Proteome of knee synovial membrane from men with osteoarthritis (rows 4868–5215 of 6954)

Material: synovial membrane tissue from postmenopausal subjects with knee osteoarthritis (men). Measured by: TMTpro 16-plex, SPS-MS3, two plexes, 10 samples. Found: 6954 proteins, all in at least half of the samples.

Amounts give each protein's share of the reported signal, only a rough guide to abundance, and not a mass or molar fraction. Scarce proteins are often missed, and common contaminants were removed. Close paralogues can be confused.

- BTN3A1, Butyrophilin subfamily 3 member A1 — 16 ppm
- SPAG7, Sperm-associated antigen 7 — 16 ppm
- ANKRD27, Ankyrin repeat domain-containing protein 27 — 16 ppm
- ARL2BP, ADP-ribosylation factor-like protein 2-binding protein — 16 ppm
- EXOSC3, Exosome complex component RRP40 — 16 ppm
- UNC13B, Protein unc-13 homolog B — 16 ppm
- FBXO22, F-box only protein 22 — 16 ppm
- FAT1, Protocadherin Fat 1 — 16 ppm
- MPI, Mannose-6-phosphate isomerase — 16 ppm
- BACH1, Transcription regulator protein BACH1 — 16 ppm
- TOMM22, Mitochondrial import receptor subunit TOM22 homolog — 16 ppm
- TBCK, TBC domain-containing protein kinase-like protein — 16 ppm
- ERI1, 3'-5' exoribonuclease 1 — 16 ppm
- FARP2, FERM, ARHGEF and pleckstrin domain-containing protein 2 — 16 ppm
- PIK3CA, Phosphatidylinositol 4,5-bisphosphate 3-kinase catalytic subunit alpha isoform — 16 ppm
- PPP1R1A, Protein phosphatase 1 regulatory subunit 1A — 16 ppm
- QSOX2, Sulfhydryl oxidase 2 — 16 ppm
- APOF, Apolipoprotein F — 16 ppm
- SLC66A3, Solute carrier family 66 member 3 — 16 ppm
- TBC1D23, TBC1 domain family member 23 — 16 ppm
- SLCO2A1, Solute carrier organic anion transporter family member 2A1 — 15 ppm
- ABCD4, Lysosomal cobalamin transporter ABCD4 — 15 ppm
- NSRP1, Nuclear speckle splicing regulatory protein 1 — 15 ppm
- NT5C, 5'(3')-deoxyribonucleotidase, cytosolic type — 15 ppm
- F8A1, 40-kDa huntingtin-associated protein — 15 ppm
- POLD2, DNA polymerase delta subunit 2 — 15 ppm
- MICAL3, [F-actin]-monooxygenase MICAL3 — 15 ppm
- ENGASE, Cytosolic endo-beta-N-acetylglucosaminidase — 15 ppm
- GPCPD1, Glycerophosphocholine phosphodiesterase GPCPD1 — 15 ppm
- PTEN, Phosphatidylinositol 3,4,5-trisphosphate 3-phosphatase and dual-specificity protein phosphatase PTEN — 15 ppm
- TMEM237, Transmembrane protein 237 — 15 ppm
- RFC1, Replication factor C subunit 1 — 15 ppm
- SRR, Serine racemase — 15 ppm
- CEP170B, Centrosomal protein of 170 kDa protein B — 15 ppm
- TRPM7, Transient receptor potential cation channel subfamily M member 7 — 15 ppm
- HAX1, HCLS1-associated protein X-1 — 15 ppm
- CNST, Consortin — 15 ppm
- AP4E1, AP-4 complex subunit epsilon-1 — 15 ppm
- ENTPD6, Ectonucleoside triphosphate diphosphohydrolase 6 — 15 ppm
- DENND4B, DENN domain-containing protein 4B — 15 ppm
- SLC2A3, Solute carrier family 2, facilitated glucose transporter member 3 — 15 ppm
- PPP4R2, Serine/threonine-protein phosphatase 4 regulatory subunit 2 — 15 ppm
- NCAM2, Neural cell adhesion molecule 2 — 15 ppm
- ITGA2, Integrin alpha-2 — 15 ppm
- PAN2, PAN2-PAN3 deadenylation complex catalytic subunit PAN2 — 15 ppm
- TMED3, Transmembrane emp24 domain-containing protein 3 — 15 ppm
- PPP1CC, Serine/threonine-protein phosphatase PP1-gamma catalytic subunit — 15 ppm
- HBEGF, Proheparin-binding EGF-like growth factor — 15 ppm
- TMED8, Protein TMED8 — 15 ppm
- CPS1, Carbamoyl-phosphate synthase [ammonia], mitochondrial — 15 ppm
- CHST14, Carbohydrate sulfotransferase 14 — 15 ppm
- RFX1, MHC class II regulatory factor RFX1 — 15 ppm
- TAMM41, Phosphatidate cytidylyltransferase, mitochondrial — 15 ppm
- TFB2M, Dimethyladenosine transferase 2, mitochondrial — 15 ppm
- LMF1, Lipase maturation factor 1 — 15 ppm
- ATP5F1D, ATP synthase F(1) complex subunit delta, mitochondrial — 15 ppm
- TRMT1, tRNA (guanine(26)-N(2))-dimethyltransferase — 15 ppm
- CPXM2, Inactive carboxypeptidase-like protein X2 — 15 ppm
- GALNT15, Polypeptide N-acetylgalactosaminyltransferase 15 — 15 ppm
- CDK18, Cyclin-dependent kinase 18 — 15 ppm
- UBAC2, Ubiquitin-associated domain-containing protein 2 — 15 ppm
- DNTTIP2, Deoxynucleotidyltransferase terminal-interacting protein 2 — 15 ppm
- IL4I1, L-amino-acid oxidase — 15 ppm
- KRT18, Keratin, type I cytoskeletal 18 — 15 ppm
- MUL1, Mitochondrial ubiquitin ligase activator of NFKB 1 — 15 ppm
- SPATS2, Spermatogenesis-associated serine-rich protein 2 — 15 ppm
- PHLDA1, Pleckstrin homology-like domain family A member 1 — 15 ppm
- TMEM9B, Transmembrane protein 9B — 15 ppm
- PLXNA3, Plexin-A3 — 15 ppm
- MRPL21, Large ribosomal subunit protein bL21m — 15 ppm
- CSF1R, Macrophage colony-stimulating factor 1 receptor — 15 ppm
- OMD, Osteomodulin — 15 ppm
- DAZAP1, DAZ-associated protein 1 — 15 ppm
- GLRX5, Glutaredoxin-related protein 5, mitochondrial — 15 ppm
- RAB3IL1, Guanine nucleotide exchange factor for Rab-3A — 15 ppm
- AMACR, Alpha-methylacyl-CoA racemase — 15 ppm
- NDUFB4, NADH dehydrogenase [ubiquinone] 1 beta subcomplex subunit 4 — 15 ppm
- TRPV2, Transient receptor potential cation channel subfamily V member 2 — 15 ppm
- PIGU, GPI-anchor transamidase component PIGU — 15 ppm
- MAGI1, Membrane-associated guanylate kinase, WW and PDZ domain-containing protein 1 — 15 ppm
- PSMG1, Proteasome assembly chaperone 1 — 15 ppm
- ITCH, E3 ubiquitin-protein ligase Itchy homolog — 15 ppm
- TRABD, TraB domain-containing protein — 15 ppm
- MTURN, Maturin — 15 ppm
- CNRIP1, CB1 cannabinoid receptor-interacting protein 1 — 15 ppm
- RNF13, E3 ubiquitin-protein ligase RNF13 — 15 ppm
- TMEM245, Transmembrane protein 245 — 15 ppm
- SLC2A5, Solute carrier family 2, facilitated glucose transporter member 5 — 15 ppm
- POLR2M, DNA-directed RNA polymerase II subunit GRINL1A — 15 ppm
- PET100, Protein PET100 homolog, mitochondrial — 15 ppm
- SCAF8, SR-related and CTD-associated factor 8 — 15 ppm
- NUDT4, Diphosphoinositol polyphosphate phosphohydrolase 2 — 15 ppm
- AZI2, 5-azacytidine-induced protein 2 — 15 ppm
- SPCS1, Signal peptidase complex subunit 1 — 15 ppm
- LRRN4CL, LRRN4 C-terminal-like protein — 15 ppm
- CEBPZ, CCAAT/enhancer-binding protein zeta — 15 ppm
- UTP15, U3 small nucleolar RNA-associated protein 15 homolog — 15 ppm
- RNF31, E3 ubiquitin-protein ligase RNF31 — 15 ppm
- BTN2A1, Butyrophilin subfamily 2 member A1 — 15 ppm
- ARHGAP31, Rho GTPase-activating protein 31 — 15 ppm
- SULT1A4, Sulfotransferase 1A4 — 15 ppm
- STON1, Stonin-1 — 15 ppm
- RGCC, Regulator of cell cycle RGCC — 15 ppm
- C1orf50, Uncharacterized protein C1orf50 — 15 ppm
- RAB30, Ras-related protein Rab-30 — 15 ppm
- TASP1, Threonine aspartase 1 — 15 ppm
- PIGN, GPI ethanolamine phosphate transferase 1 — 15 ppm
- INPP5K, Inositol polyphosphate 5-phosphatase K — 15 ppm
- DNAJA3, DnaJ homolog subfamily A member 3, mitochondrial — 15 ppm
- GTF2A2, Transcription initiation factor IIA subunit 2 — 15 ppm
- SH3BP5L, SH3 domain-binding protein 5-like — 15 ppm
- ATG13, Autophagy-related protein 13 — 15 ppm
- CA3, Carbonic anhydrase 3 — 15 ppm
- COPZ1, Coatomer subunit zeta-1 — 14 ppm
- DDX41, Probable ATP-dependent RNA helicase DDX41 — 14 ppm
- ARVCF, Splicing regulator ARVCF — 14 ppm
- SNRPE, Small nuclear ribonucleoprotein E — 14 ppm
- TDRD3, Tudor domain-containing protein 3 — 14 ppm
- IGFBP3, Insulin-like growth factor-binding protein 3 — 14 ppm
- CASC3, Protein CASC3 — 14 ppm
- OAS1, 2'-5'-oligoadenylate synthase 1 — 14 ppm
- CHMP6, Charged multivesicular body protein 6 — 14 ppm
- MKLN1, Muskelin — 14 ppm
- SUMO2, Small ubiquitin-related modifier 2 — 14 ppm
- DDX51, ATP-dependent RNA helicase DDX51 — 14 ppm
- RAPGEF2, Rap guanine nucleotide exchange factor 2 — 14 ppm
- FRY, Protein furry homolog — 14 ppm
- TTC9C, Tetratricopeptide repeat protein 9C — 14 ppm
- NOC4L, Nucleolar complex protein 4 homolog — 14 ppm
- PIAS3, E3 SUMO-protein ligase PIAS3 — 14 ppm
- PODXL, Podocalyxin — 14 ppm
- MAP1LC3B2, Microtubule-associated protein 1 light chain 3 beta 2 — 14 ppm
- MRPL48, Large ribosomal subunit protein mL48 — 14 ppm
- KSR1, Kinase suppressor of Ras 1 — 14 ppm
- ANKRD13A, Ankyrin repeat domain-containing protein 13A — 14 ppm
- GNA15, Guanine nucleotide-binding protein subunit alpha-15 — 14 ppm
- BTN3A3, Butyrophilin subfamily 3 member A3 — 14 ppm
- PAK1IP1, p21-activated protein kinase-interacting protein 1 — 14 ppm
- R3HCC1, R3H and coiled-coil domain-containing protein 1 — 14 ppm
- UBAC1, Ubiquitin-associated domain-containing protein 1 — 14 ppm
- ARRDC1, Arrestin domain-containing protein 1 — 14 ppm
- ITPK1, Inositol-tetrakisphosphate 1-kinase — 14 ppm
- COX17, Cytochrome c oxidase copper chaperone — 14 ppm
- MTX1, Metaxin-1 — 14 ppm
- IVNS1ABP, Influenza virus NS1A-binding protein — 14 ppm
- TRAPPC2L, Trafficking protein particle complex subunit 2-like protein — 14 ppm
- ICMT, Protein-S-isoprenylcysteine O-methyltransferase — 14 ppm
- TMEM63A, Mechanosensitive cation channel TMEM63A — 14 ppm
- PDE2A, cGMP-dependent 3',5'-cyclic phosphodiesterase — 14 ppm
- WWOX, WW domain-containing oxidoreductase — 14 ppm
- NOL7, U3 small nucleolar RNA-associated protein NOL7 — 14 ppm
- AXL, Tyrosine-protein kinase receptor UFO — 14 ppm
- SCAF11, Protein SCAF11 — 14 ppm
- KAZN, Kazrin — 14 ppm
- NRBP2, Nuclear receptor-binding protein 2 — 14 ppm
- SRCAP, Helicase SRCAP — 14 ppm
- GSK3B, Glycogen synthase kinase-3 beta — 14 ppm
- FDX2, Ferredoxin-2, mitochondrial — 14 ppm
- RAF1, RAF proto-oncogene serine/threonine-protein kinase — 14 ppm
- CFAP410, Cilia- and flagella-associated protein 410 — 14 ppm
- DPH6, Diphthine--ammonia ligase — 14 ppm
- PKLR, Pyruvate kinase PKLR — 14 ppm
- SASH3, SAM and SH3 domain-containing protein 3 — 14 ppm
- ESAM, Endothelial cell-selective adhesion molecule — 14 ppm
- RB1, Retinoblastoma-associated protein — 14 ppm
- USF1, Upstream stimulatory factor 1 — 14 ppm
- SMNDC1, Survival of motor neuron-related-splicing factor 30 — 14 ppm
- NTMT1, N-terminal Xaa-Pro-Lys N-methyltransferase 1 — 14 ppm
- MRPS6, Small ribosomal subunit protein bS6m — 14 ppm
- MAN2A2, Alpha-mannosidase 2x — 14 ppm
- NFIA, Nuclear factor 1 A-type — 14 ppm
- ATF7IP, Activating transcription factor 7-interacting protein 1 — 14 ppm
- PFDN4, Prefoldin subunit 4 — 14 ppm
- SAP130, Histone deacetylase complex subunit SAP130 — 14 ppm
- WDR74, WD repeat-containing protein 74 — 14 ppm
- ACADL, Long-chain specific acyl-CoA dehydrogenase, mitochondrial — 14 ppm
- POLG, DNA polymerase subunit gamma-1 — 14 ppm
- ALG12, Dol-P-Man:Man(7)GlcNAc(2)-PP-Dol alpha-1,6-mannosyltransferase — 14 ppm
- OTUD4, OTU domain-containing protein 4 — 14 ppm
- MDC1, Mediator of DNA damage checkpoint protein 1 — 14 ppm
- TREX1, Three-prime repair exonuclease 1 — 14 ppm
- PIK3AP1, Phosphoinositide 3-kinase adapter protein 1 — 14 ppm
- FOXO1, Forkhead box protein O1 — 14 ppm
- NAAA, N-acylethanolamine-hydrolyzing acid amidase — 14 ppm
- MYO9A, Unconventional myosin-IXa — 14 ppm
- ADAP1, Arf-GAP with dual PH domain-containing protein 1 — 14 ppm
- NUDT15, Nucleotide triphosphate diphosphatase NUDT15 — 14 ppm
- ANO1, Anoctamin-1 — 14 ppm
- FGFBP2, Fibroblast growth factor-binding protein 2 — 14 ppm
- CLPTM1L, Lipid scramblase CLPTM1L — 14 ppm
- SEMA7A, Semaphorin-7A — 14 ppm
- CLCN3, H(+)/Cl(-) exchange transporter 3 — 14 ppm
- RALGAPA1, Ral GTPase-activating protein subunit alpha-1 — 14 ppm
- PCBP3, Poly(rC)-binding protein 3 — 14 ppm
- SPRYD3, SPRY domain-containing protein 3 — 14 ppm
- UTP4, U3 small nucleolar RNA-associated protein 4 homolog — 14 ppm
- LBR, Delta(14)-sterol reductase LBR — 14 ppm
- MED15, Mediator of RNA polymerase II transcription subunit 15 — 14 ppm
- CERS2, Ceramide synthase 2 — 13 ppm
- TCEAL4, Transcription elongation factor A protein-like 4 — 13 ppm
- RNPS1, RNA-binding protein with serine-rich domain 1 — 13 ppm
- HLA-DMB, HLA class II histocompatibility antigen, DM beta chain — 13 ppm
- ZER1, Protein zer-1 homolog — 13 ppm
- CCDC43, Coiled-coil domain-containing protein 43 — 13 ppm
- NPR3, Atrial natriuretic peptide receptor 3 — 13 ppm
- FITM2, Acyl-coenzyme A diphosphatase FITM2 — 13 ppm
- SLC12A6, Solute carrier family 12 member 6 — 13 ppm
- NDUFB8, NADH dehydrogenase [ubiquinone] 1 beta subcomplex subunit 8, mitochondrial — 13 ppm
- NTN1, Netrin-1 — 13 ppm
- SIRT2, NAD-dependent protein deacetylase sirtuin-2 — 13 ppm
- ANKIB1, Ankyrin repeat and IBR domain-containing protein 1 — 13 ppm
- TUBB2B, Tubulin beta-2B chain — 13 ppm
- GTF2B, Transcription initiation factor IIB — 13 ppm
- SGSM3, Small G protein signaling modulator 3 — 13 ppm
- SULT1A1, Sulfotransferase 1A1 — 13 ppm
- LRRC36, Leucine-rich repeat-containing protein 36 — 13 ppm
- PLAUR, Urokinase plasminogen activator surface receptor — 13 ppm
- MRPS18B, Small ribosomal subunit protein mS40 — 13 ppm
- SETDB1, Histone-lysine N-methyltransferase SETDB1 — 13 ppm
- ELP3, Elongator complex protein 3 — 13 ppm
- F11R, Junctional adhesion molecule A — 13 ppm
- ARHGAP29, Rho GTPase-activating protein 29 — 13 ppm
- KANK3, KN motif and ankyrin repeat domain-containing protein 3 — 13 ppm
- MRPS34, Small ribosomal subunit protein mS34 — 13 ppm
- CWC22, Pre-mRNA-splicing factor CWC22 homolog — 13 ppm
- FRG1, Protein FRG1 — 13 ppm
- WASH2P, WAS protein family homolog 2 — 13 ppm
- CALHM2, Calcium homeostasis modulator protein 2 — 13 ppm
- TBC1D7, TBC1 domain family member 7 — 13 ppm
- GNPNAT1, Glucosamine 6-phosphate N-acetyltransferase — 13 ppm
- C8orf33, UPF0488 protein C8orf33 — 13 ppm
- FADS3, Fatty acid desaturase 3 — 13 ppm
- POLR3A, DNA-directed RNA polymerase III subunit RPC1 — 13 ppm
- TRMT11, tRNA (guanine(10)-N(2))-methyltransferase TRMT11 — 13 ppm
- DCAF7, DDB1- and CUL4-associated factor 7 — 13 ppm
- MRPL57, Large ribosomal subunit protein mL63 — 13 ppm
- GNL3L, Guanine nucleotide-binding protein-like 3-like protein — 13 ppm
- TFCP2, Alpha-globin transcription factor CP2 — 13 ppm
- HIC1, Hypermethylated in cancer 1 protein — 13 ppm
- SMAD2, Mothers against decapentaplegic homolog 2 — 13 ppm
- TPD52, Tumor protein D52 — 13 ppm
- EIF4E2, Eukaryotic translation initiation factor 4E type 2 — 13 ppm
- PTAR1, Protein prenyltransferase alpha subunit repeat-containing protein 1 — 13 ppm
- DEFA1, Neutrophil defensin 1 — 13 ppm
- HLA-DRB1, HLA class II histocompatibility antigen, DRB1 beta chain — 13 ppm
- VMA12, Vacuolar ATPase assembly protein VMA12 — 13 ppm
- MPG, DNA-3-methyladenine glycosylase — 13 ppm
- CTSK, Cathepsin K — 13 ppm
- PCBD1, Pterin-4-alpha-carbinolamine dehydratase — 13 ppm
- DNAJB6, DnaJ homolog subfamily B member 6 — 13 ppm
- SLC39A14, Metal cation symporter ZIP14 — 13 ppm
- MYL12B, Myosin regulatory light chain 12B — 13 ppm
- LPIN2, Phosphatidate phosphatase LPIN2 — 13 ppm
- KAT8, Histone acetyltransferase KAT8 — 13 ppm
- NAGLU, Alpha-N-acetylglucosaminidase — 13 ppm
- CELF1, CUGBP Elav-like family member 1 — 13 ppm
- ENPP4, Bis(5'-adenosyl)-triphosphatase ENPP4 — 13 ppm
- THEMIS2, Protein THEMIS2 — 13 ppm
- EXD2, Exonuclease 3'-5' domain-containing protein 2 — 13 ppm
- RPL26, Large ribosomal subunit protein uL24 — 13 ppm
- DDX47, Probable ATP-dependent RNA helicase DDX47 — 13 ppm
- PHAX, Phosphorylated adapter RNA export protein — 13 ppm
- NOTCH3, Neurogenic locus notch homolog protein 3 — 13 ppm
- NRF1, Nuclear respiratory factor 1 — 13 ppm
- MRPS10, Small ribosomal subunit protein uS10m — 13 ppm
- TMCO1, Calcium load-activated calcium channel — 13 ppm
- CDH2, Cadherin-2 — 13 ppm
- EIF1AD, Probable RNA-binding protein EIF1AD — 13 ppm
- SPAST, Spastin — 13 ppm
- NIN, Ninein — 13 ppm
- MRPL50, Large ribosomal subunit protein mL50 — 13 ppm
- DNAJB12, DnaJ homolog subfamily B member 12 — 13 ppm
- RMC1, Regulator of MON1-CCZ1 complex — 13 ppm
- FAM171A1, Protein FAM171A1 — 13 ppm
- ZPR1, Zinc finger protein ZPR1 — 13 ppm
- CTIF, CBP80/20-dependent translation initiation factor — 13 ppm
- UHRF2, E3 ubiquitin-protein ligase UHRF2 — 13 ppm
- MAPKAP1, Target of rapamycin complex 2 subunit MAPKAP1 — 13 ppm
- SH3BP2, SH3 domain-binding protein 2 — 13 ppm
- DDHD2, Triacylglycerol hydrolase DDHD2 — 13 ppm
- ZMYM3, Zinc finger MYM-type protein 3 — 13 ppm
- SH3PXD2A, SH3 and PX domain-containing protein 2A — 13 ppm
- E2F4, Transcription factor E2F4 — 13 ppm
- IGHD, Immunoglobulin heavy constant delta — 13 ppm
- CTSL, Procathepsin L — 13 ppm
- HMGA2, High mobility group protein HMGI-C — 13 ppm
- GNE, Bifunctional UDP-N-acetylglucosamine 2-epimerase/N-acetylmannosamine kinase — 13 ppm
- PNPLA2, Patatin-like phospholipase domain-containing protein 2 — 13 ppm
- TUT7, Terminal uridylyltransferase 7 — 12 ppm
- MACO1, Macoilin — 12 ppm
- MED24, Mediator of RNA polymerase II transcription subunit 24 — 12 ppm
- TCEAL5, Transcription elongation factor A protein-like 5 — 12 ppm
- IPO8, Importin-8 — 12 ppm
- SERPINE1, Plasminogen activator inhibitor 1 — 12 ppm
- APBB2, Amyloid beta precursor protein binding family B member 2 — 12 ppm
- GPAM, Glycerol-3-phosphate acyltransferase 1, mitochondrial — 12 ppm
- SEC14L2, SEC14-like protein 2 — 12 ppm
- RMND1, Required for meiotic nuclear division protein 1 homolog — 12 ppm
- MAP3K8, Mitogen-activated protein kinase kinase kinase 8 — 12 ppm
- C1orf21, Uncharacterized protein C1orf21 — 12 ppm
- PLXNA2, Plexin-A2 — 12 ppm
- SDCCAG8, Serologically defined colon cancer antigen 8 — 12 ppm
- HIP1R, Huntingtin-interacting protein 1-related protein — 12 ppm
- RIMOC1, RAB7A-interacting MON1-CCZ1 complex subunit 1 — 12 ppm
- RRP9, U3 small nucleolar RNA-interacting protein 2 — 12 ppm
- TXNDC15, Thioredoxin domain-containing protein 15 — 12 ppm
- MID1, E3 ubiquitin-protein ligase Midline-1 — 12 ppm
- DNAAF10, Dynein axonemal assembly factor 10 — 12 ppm
- PYCR1, Pyrroline-5-carboxylate reductase 1, mitochondrial — 12 ppm
- XYLB, Xylulose kinase — 12 ppm
- DCAF13, DDB1- and CUL4-associated factor 13 — 12 ppm
- ARPC5L, Actin-related protein 2/3 complex subunit 5-like protein — 12 ppm
- KIF21A, Kinesin-like protein KIF21A — 12 ppm
- CAMKK1, Calcium/calmodulin-dependent protein kinase kinase 1 — 12 ppm
- CD82, CD82 antigen — 12 ppm
- UBR2, E3 ubiquitin-protein ligase UBR2 — 12 ppm
- CEP135, Centrosomal protein of 135 kDa — 12 ppm
- SP1, Transcription factor Sp1 — 12 ppm
- CAMK1, Calcium/calmodulin-dependent protein kinase type 1 — 12 ppm
- LRRC14, Leucine-rich repeat-containing protein 14 — 12 ppm
- LAMTOR3, Ragulator complex protein LAMTOR3 — 12 ppm
- HYI, Putative hydroxypyruvate isomerase — 12 ppm
- PAFAH2, Platelet-activating factor acetylhydrolase 2, cytoplasmic — 12 ppm
- PRPF40B, Pre-mRNA-processing factor 40 homolog B — 12 ppm
- HEG1, Protein HEG homolog 1 — 12 ppm
- ZFAND1, AN1-type zinc finger protein 1 — 12 ppm
- YIPF5, Protein YIPF5 — 12 ppm
- TMEM143, Transmembrane protein 143 — 12 ppm
- MFSD6, Major facilitator superfamily domain-containing protein 6 — 12 ppm
- IGHV3-43, Immunoglobulin heavy variable 3-43 — 12 ppm
- POM121, Nuclear envelope pore membrane protein POM 121 — 12 ppm
- ATP1B1, Sodium/potassium-transporting ATPase subunit beta-1 — 12 ppm
- DNAJC21, DnaJ homolog subfamily C member 21 — 12 ppm
- GTF3C2, General transcription factor 3C polypeptide 2 — 12 ppm
- TSC2, Tuberin — 12 ppm
- MRPS25, Small ribosomal subunit protein mS25 — 12 ppm
- SSBP2, Single-stranded DNA-binding protein 2 — 12 ppm
- RASSF2, Ras association domain-containing protein 2 — 12 ppm
- AGO1, Protein argonaute-1 — 12 ppm
- SSU72, RNA polymerase II subunit A C-terminal domain phosphatase SSU72 — 12 ppm
- AFAP1, Actin filament-associated protein 1 — 12 ppm
- ZC3H18, Zinc finger CCCH domain-containing protein 18 — 12 ppm
- IRF9, Interferon regulatory factor 9 — 12 ppm
- RBM33, RNA-binding protein 33 — 12 ppm
- C6orf47, Uncharacterized protein C6orf47 — 12 ppm
- DMGDH, Dimethylglycine dehydrogenase, mitochondrial — 12 ppm
- DHCR24, Delta(24)-sterol reductase — 12 ppm
- APOBEC3C, DNA dC->dU-editing enzyme APOBEC-3C — 12 ppm